# Balenine

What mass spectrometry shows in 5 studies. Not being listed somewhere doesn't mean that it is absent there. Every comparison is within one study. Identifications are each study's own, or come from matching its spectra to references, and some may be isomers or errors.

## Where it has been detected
* eggs (Aedes albopictus); 1 study
* pancreas (Homo sapiens); 1 study
* muscle (Homo sapiens); 1 study
* blood plasma (Mus musculus); 1 study
* amniotic fluid (Rattus norvegicus); 1 study